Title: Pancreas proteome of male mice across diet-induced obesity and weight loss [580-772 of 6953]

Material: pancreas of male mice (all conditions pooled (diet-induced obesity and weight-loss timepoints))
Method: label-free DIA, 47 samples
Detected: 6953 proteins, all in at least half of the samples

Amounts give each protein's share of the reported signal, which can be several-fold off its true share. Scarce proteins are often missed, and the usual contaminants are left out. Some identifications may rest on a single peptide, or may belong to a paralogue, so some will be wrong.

Rab18 (Ras-related protein Rab-18) [P35293]; 220 ppm
Serbp1 (SERPINE1 mRNA-binding protein 1) [Q9CY58]; 220 ppm
Cct6a (T-complex protein 1 subunit zeta) [P80317]; 220 ppm
Pgd (6-phosphogluconate dehydrogenase, decarboxylating) [Q9DCD0]; 220 ppm
Psma7 (Proteasome subunit alpha type-7) [Q9Z2U0]; 220 ppm
Ptbp1 (Polypyrimidine tract-binding protein 1) [P17225]; 220 ppm
Padi2 (Protein-arginine deiminase type-2) [Q08642]; 220 ppm
Eif3k (Eukaryotic translation initiation factor 3 subunit K) [Q9DBZ5]; 220 ppm
Eif4e (Eukaryotic translation initiation factor 4E) [P63073]; 220 ppm
Uqcrfs1 (Cytochrome b-c1 complex subunit Rieske, mitochondrial) [Q9CR68]; 220 ppm
Actn1 (Alpha-actinin-1) [Q7TPR4]; 220 ppm
Npm1 (Nucleophosmin) [Q61937]; 220 ppm
Txndc5 (Thioredoxin domain-containing protein 5) [Q91W90]; 220 ppm
Fkbp3 (Peptidyl-prolyl cis-trans isomerase FKBP3) [Q62446]; 220 ppm
Sec62 (Translocation protein SEC62) [Q8BU14]; 220 ppm
Eif2a (Eukaryotic translation initiation factor 2A) [Q8BJW6]; 220 ppm
Lars1 (Leucine--tRNA ligase, cytoplasmic) [Q8BMJ2]; 220 ppm
Hnrnpab (Heterogeneous nuclear ribonucleoprotein A/B) [Q99020]; 220 ppm
Ndrg1 (Protein NDRG1) [Q62433]; 220 ppm
Gcn1 (Stalled ribosome sensor GCN1) [E9PVA8]; 220 ppm
Farsb (Phenylalanine--tRNA ligase beta subunit) [Q9WUA2]; 210 ppm
Rnpep (Aminopeptidase B) [Q8VCT3]; 210 ppm
Mat1a (S-adenosylmethionine synthase isoform type-1) [Q91X83]; 210 ppm
S100a6 (Protein S100-A6) [P14069]; 210 ppm
Ttc38 (Tetratricopeptide repeat protein 38) [A3KMP2]; 210 ppm
Ide (Insulin-degrading enzyme) [Q9JHR7]; 210 ppm
Aimp2 (Aminoacyl tRNA synthase complex-interacting multifunctional protein 2) [Q8R010]; 210 ppm
Srp9 (Signal recognition particle 9 kDa protein) [P49962]; 210 ppm
Slc25a11 (Mitochondrial 2-oxoglutarate/malate carrier protein) [Q9CR62]; 210 ppm
Bzw1 (eIF5-mimic protein 2) [Q9CQC6]; 210 ppm
Ppp2r1a (Serine/threonine-protein phosphatase 2A 65 kDa regulatory subunit A alpha isoform) [Q76MZ3]; 210 ppm
Pycr1 (Pyrroline-5-carboxylate reductase 1, mitochondrial) [Q922W5]; 210 ppm
Srp54 (Signal recognition particle subunit SRP54) [P14576]; 210 ppm
Gclc (Glutamate--cysteine ligase catalytic subunit) [P97494]; 210 ppm
Abcf1 (ATP-binding cassette sub-family F member 1) [Q6P542]; 210 ppm
Capzb (F-actin-capping protein subunit beta) [P47757]; 210 ppm
Ak2 (Adenylate kinase 2, mitochondrial) [Q9WTP6]; 210 ppm
Ndufv1 (NADH dehydrogenase [ubiquinone] flavoprotein 1, mitochondrial) [Q91YT0]; 210 ppm
Stim1 (Stromal interaction molecule 1) [P70302]; 210 ppm
Ppp4c (Serine/threonine-protein phosphatase 4 catalytic subunit) [P97470]; 210 ppm
Pdhb (Pyruvate dehydrogenase E1 component subunit beta, mitochondrial) [Q9D051]; 210 ppm
Adh1 (Alcohol dehydrogenase 1) [P00329]; 210 ppm
Ddx39a (ATP-dependent RNA helicase DDX39A) [Q8VDW0]; 210 ppm
Fbll1 (RNA 2'-O-methyltransferase FBLL1) [Q80WS3]; 210 ppm
Hibch (3-hydroxyisobutyryl-CoA hydrolase, mitochondrial) [Q8QZS1]; 210 ppm
Ddx17 (Probable ATP-dependent RNA helicase DDX17) [Q501J6]; 210 ppm
Lmnb1 (Lamin-B1) [P14733]; 210 ppm
Cct3 (T-complex protein 1 subunit gamma) [P80318]; 210 ppm
Hnrnpc (Heterogeneous nuclear ribonucleoproteins C1/C2) [Q9Z204]; 200 ppm
Prrc1 (Protein PRRC1) [Q3UPH1]; 200 ppm
Rab3d (Ras-related protein Rab-3D) [P35276]; 200 ppm
Kcnv2 (Potassium voltage-gated channel subfamily V member 2) [Q8CFS6]; 200 ppm
Napa (Alpha-soluble NSF attachment protein) [Q9DB05]; 200 ppm
Ddx1 (ATP-dependent RNA helicase DDX1) [Q91VR5]; 200 ppm
Cct2 (T-complex protein 1 subunit beta) [P80314]; 200 ppm
Rab14 (Ras-related protein Rab-14) [Q91V41]; 200 ppm
Gp2 (Pancreatic secretory granule membrane major glycoprotein GP2) [Q9D733]; 200 ppm
Acadl (Long-chain specific acyl-CoA dehydrogenase, mitochondrial) [P51174]; 200 ppm
Arfgap3 (ADP-ribosylation factor GTPase-activating protein 3) [Q9D8S3]; 200 ppm
Mpdu1 (Mannose-P-dolichol utilization defect 1 protein) [Q9R0Q9]; 200 ppm
Pura (Transcriptional activator protein Pur-alpha) [P42669]; 200 ppm
Eif4b (Eukaryotic translation initiation factor 4B) [Q8BGD9]; 200 ppm
Dap (Death-associated protein 1) [Q91XC8]; 200 ppm
Ndufb5 (NADH dehydrogenase [ubiquinone] 1 beta subcomplex subunit 5, mitochondrial) [Q9CQH3]; 200 ppm
Ogdh (2-oxoglutarate dehydrogenase complex component E1) [Q60597]; 200 ppm
Slc7a5 (Large neutral amino acids transporter small subunit 1) [Q9Z127]; 200 ppm
Acads (Short-chain specific acyl-CoA dehydrogenase, mitochondrial) [Q07417]; 200 ppm
Mmut (Methylmalonyl-CoA mutase, mitochondrial) [P16332]; 200 ppm
Bpnt1 (3'(2'),5'-bisphosphate nucleotidase 1) [Q9Z0S1]; 200 ppm
Fh (Fumarate hydratase, mitochondrial) [P97807]; 200 ppm
Sntb1 (Beta-1-syntrophin) [Q99L88]; 200 ppm
Glo1 (Lactoylglutathione lyase) [Q9CPU0]; 200 ppm
Banf1 (Barrier-to-autointegration factor) [O54962]; 190 ppm
Naxd (ATP-dependent (S)-NAD(P)H-hydrate dehydratase) [Q9CZ42]; 190 ppm
Pmm2 (Phosphomannomutase 2) [Q9Z2M7]; 190 ppm
Etfdh (Electron transfer flavoprotein-ubiquinone oxidoreductase, mitochondrial) [Q921G7]; 190 ppm
Acadsb (Short/branched chain specific acyl-CoA dehydrogenase, mitochondrial) [Q9DBL1]; 190 ppm
Acp1 (Low molecular weight phosphotyrosine protein phosphatase) [Q9D358]; 190 ppm
Metap2 (Methionine aminopeptidase 2) [O08663]; 190 ppm
Marcks (Myristoylated alanine-rich C-kinase substrate) [P26645]; 190 ppm
Sumo3 (Small ubiquitin-related modifier 3) [Q9Z172]; 190 ppm
Atp5me (ATP synthase F(0) complex subunit e, mitochondrial) [Q06185]; 190 ppm
Mccc1 (Methylcrotonoyl-CoA carboxylase subunit alpha, mitochondrial) [Q99MR8]; 190 ppm
Naxe (NAD(P)H-hydrate epimerase) [Q8K4Z3]; 190 ppm
Aimp1 (Aminoacyl tRNA synthase complex-interacting multifunctional protein 1) [P31230]; 190 ppm
Rab8a (Ras-related protein Rab-8A) [P55258]; 190 ppm
Sqor (Sulfide:quinone oxidoreductase, mitochondrial) [Q9R112]; 190 ppm
Txnl1 (Thioredoxin-like protein 1) [Q8CDN6]; 190 ppm
Qars1 (Glutamine--tRNA ligase) [Q8BML9]; 190 ppm
Myl12b (Myosin regulatory light chain 12B) [Q3THE2]; 190 ppm
Gnai2 (Guanine nucleotide-binding protein G(i) subunit alpha-2) [P08752]; 190 ppm
Aars1 (Alanine--tRNA ligase, cytoplasmic) [Q8BGQ7]; 190 ppm
Cavin1 (Caveolae-associated protein 1) [O54724]; 190 ppm
Nceh1 (Neutral cholesterol ester hydrolase 1) [Q8BLF1]; 190 ppm
Slc25a13 (Electrogenic aspartate/glutamate antiporter SLC25A13, mitochondrial) [Q9QXX4]; 190 ppm
Ndufa2 (NADH dehydrogenase [ubiquinone] 1 alpha subcomplex subunit 2) [Q9CQ75]; 190 ppm
Acaa2 (3-ketoacyl-CoA thiolase, mitochondrial) [Q8BWT1]; 190 ppm
Eif3h (Eukaryotic translation initiation factor 3 subunit H) [Q91WK2]; 190 ppm
Pld3 (5'-3' exonuclease PLD3) [O35405]; 190 ppm
Myl9 (Myosin regulatory light polypeptide 9) [Q9CQ19]; 190 ppm
Sh3bgrl (Adapter Sh3bgrl) [Q9JJU8]; 190 ppm
Fxyd1 (Phospholemman) [Q9Z239]; 180 ppm
Nsf (Vesicle-fusing ATPase) [P46460]; 180 ppm
Pon3 (Serum paraoxonase/lactonase 3) [Q62087]; 180 ppm
Capza1 (F-actin-capping protein subunit alpha-1) [P47753]; 180 ppm
Copz2 (Coatomer subunit zeta-2) [Q9JHH9]; 180 ppm
Fasn (Fatty acid synthase) [P19096]; 180 ppm
Atp6v1a (V-type proton ATPase catalytic subunit A) [P50516]; 180 ppm
Tcp1 (T-complex protein 1 subunit alpha) [P11983]; 180 ppm
Gatd3 (Glutamine amidotransferase-like class 1 domain-containing protein 3, mitochondrial) [Q9D172]; 180 ppm
Aifm1 (Apoptosis-inducing factor 1, mitochondrial) [Q9Z0X1]; 180 ppm
Fus (RNA-binding protein FUS) [P56959]; 180 ppm
Hspg2 (Basement membrane-specific heparan sulfate proteoglycan core protein) [Q05793]; 180 ppm
Ptms (Parathymosin) [Q9D0J8]; 180 ppm
Atp6v1b2 (V-type proton ATPase subunit B, brain isoform) [P62814]; 180 ppm
Psmd14 (26S proteasome non-ATPase regulatory subunit 14) [O35593]; 180 ppm
Dync1h1 (Cytoplasmic dynein 1 heavy chain 1) [Q9JHU4]; 180 ppm
Cltb (Clathrin light chain B) [Q6IRU5]; 180 ppm
Mylk (Myosin light chain kinase, smooth muscle) [Q6PDN3]; 180 ppm
Copz1 (Coatomer subunit zeta-1) [P61924]; 180 ppm
H1-5 (Histone H1.5) [P43276]; 180 ppm
Acly (ATP-citrate synthase) [Q91V92]; 180 ppm
Myh11 (Myosin-11) [O08638]; 180 ppm
Mogs (Mannosyl-oligosaccharide glucosidase) [Q80UM7]; 180 ppm
Apoo (MICOS complex subunit Mic26) [Q9DCZ4]; 180 ppm
Psma4 (Proteasome subunit alpha type-4) [Q9R1P0]; 180 ppm
Ndufb10 (NADH dehydrogenase [ubiquinone] 1 beta subcomplex subunit 10) [Q9DCS9]; 180 ppm
Tmed4 (Transmembrane emp24 domain-containing protein 4) [Q8R1V4]; 180 ppm
Cct4 (T-complex protein 1 subunit delta) [P80315]; 180 ppm
Psmb5 (Proteasome subunit beta type-5) [O55234]; 180 ppm
Lxn (Latexin) [P70202]; 180 ppm
Gmppa (Mannose-1-phosphate guanylyltransferase regulatory subunit alpha) [Q922H4]; 180 ppm
Dbi (Acyl-CoA-binding protein) [P31786]; 180 ppm
Tmpo (Lamina-associated polypeptide 2, isoforms alpha/zeta) [Q61033]; 180 ppm
Cand1 (Cullin-associated NEDD8-dissociated protein 1) [Q6ZQ38]; 170 ppm
Mecr (Enoyl-[acyl-carrier-protein] reductase, mitochondrial) [Q9DCS3]; 170 ppm
H1-2 (Histone H1.2) [P15864]; 170 ppm
Idh1 (Isocitrate dehydrogenase [NADP] cytoplasmic) [O88844]; 170 ppm
Atp13a1 (Endoplasmic reticulum transmembrane helix translocase) [Q9EPE9]; 170 ppm
Psmd13 (26S proteasome non-ATPase regulatory subunit 13) [Q9WVJ2]; 170 ppm
Smc3 (Structural maintenance of chromosomes protein 3) [Q9CW03]; 170 ppm
Mtdh (Protein LYRIC) [Q80WJ7]; 170 ppm
Ndufv2 (NADH dehydrogenase [ubiquinone] flavoprotein 2, mitochondrial) [Q9D6J6]; 170 ppm
Btf3l4 (Transcription factor BTF3 homolog 4) [Q9CQH7]; 170 ppm
Dhrs7 (Dehydrogenase/reductase SDR family member 7) [Q9CXR1]; 170 ppm
Tst (Thiosulfate sulfurtransferase) [P52196]; 170 ppm
Eci1 (Enoyl-CoA delta isomerase 1, mitochondrial) [P42125]; 170 ppm
Gstt3 (Glutathione S-transferase theta-3) [Q99L20]; 170 ppm
Lmf2 (Lipase maturation factor 2) [Q8C3X8]; 170 ppm
Slc38a3 (Sodium-coupled neutral amino acid transporter 3) [Q9DCP2]; 170 ppm
Psmc2 (26S proteasome regulatory subunit 7) [P46471]; 170 ppm
Lamb1 (Laminin subunit beta-1) [P02469]; 170 ppm
Fabp1 (Fatty acid-binding protein, liver) [P12710]; 170 ppm
Akr7a2 (Aflatoxin B1 aldehyde reductase member 2) [Q8CG76]; 170 ppm
Hspa4 (Heat shock 70 kDa protein 4) [Q61316]; 170 ppm
Igkc (Immunoglobulin kappa constant) [P01837]; 170 ppm
Anp32a (Acidic leucine-rich nuclear phosphoprotein 32 family member A) [O35381]; 170 ppm
Rbm3 (RNA-binding protein 3) [O89086]; 170 ppm
Immt (MICOS complex subunit Mic60) [Q8CAQ8]; 170 ppm
Aco1 (Cytoplasmic aconitate hydratase) [P28271]; 170 ppm
Clpx (ATP-dependent clpX-like chaperone, mitochondrial) [Q9JHS4]; 170 ppm
Scfd1 (Sec1 family domain-containing protein 1) [Q8BRF7]; 170 ppm
Ctnna1 (Catenin alpha-1) [P26231]; 170 ppm
Capza2 (F-actin-capping protein subunit alpha-2) [P47754]; 170 ppm
Dpp3 (Dipeptidyl peptidase 3) [Q99KK7]; 170 ppm
Mapk9 (Mitogen-activated protein kinase 9) [Q9WTU6]; 170 ppm
Ctsa (Lysosomal protective protein) [P16675]; 170 ppm
Dpm3 (Dolichol-phosphate mannosyltransferase subunit 3) [Q9D1Q4]; 170 ppm
Pzp (Pregnancy zone protein) [Q61838]; 170 ppm
Psmd4 (26S proteasome non-ATPase regulatory subunit 4) [O35226]; 160 ppm
Pgls (6-phosphogluconolactonase) [Q9CQ60]; 160 ppm
Glrx3 (Glutaredoxin-3) [Q9CQM9]; 160 ppm
Pfas (Phosphoribosylformylglycinamidine synthase) [Q5SUR0]; 160 ppm
Psma1 (Proteasome subunit alpha type-1) [Q9R1P4]; 160 ppm
Cdk5rap3 (CDK5 regulatory subunit-associated protein 3) [Q99LM2]; 160 ppm
Pcbd2 (Pterin-4-alpha-carbinolamine dehydratase 2) [Q9CZL5]; 160 ppm
Aass (Alpha-aminoadipic semialdehyde synthase, mitochondrial) [Q99K67]; 160 ppm
Myh10 (Myosin-10) [Q61879]; 160 ppm
Slc25a1 (Tricarboxylate transport protein, mitochondrial) [Q8JZU2]; 160 ppm
Psma3 (Proteasome subunit alpha type-3) [O70435]; 160 ppm
Apmap (Adipocyte plasma membrane-associated protein) [Q9D7N9]; 160 ppm
Hsd17b10 (3-hydroxyacyl-CoA dehydrogenase type-2) [O08756]; 160 ppm
Dpp7 (Dipeptidyl peptidase 2) [Q9ET22]; 160 ppm
Sec63 (Translocation protein SEC63 homolog) [Q8VHE0]; 160 ppm
Fndc3a (Fibronectin type-III domain-containing protein 3A) [Q8BX90]; 160 ppm
Spr (Sepiapterin reductase) [Q64105]; 160 ppm
Idh3a (Isocitrate dehydrogenase [NAD] subunit alpha, mitochondrial) [Q9D6R2]; 160 ppm
Acadm (Medium-chain specific acyl-CoA dehydrogenase, mitochondrial) [P45952]; 160 ppm
Ndufs2 (NADH dehydrogenase [ubiquinone] iron-sulfur protein 2, mitochondrial) [Q91WD5]; 160 ppm
Clu (Clusterin) [Q06890]; 160 ppm
Mccc2 (Methylcrotonoyl-CoA carboxylase beta chain, mitochondrial) [Q3ULD5]; 160 ppm
Ddrgk1 (DDRGK domain-containing protein 1) [Q80WW9]; 160 ppm
Gpd1l (Glycerol-3-phosphate dehydrogenase 1-like protein) [Q3ULJ0]; 160 ppm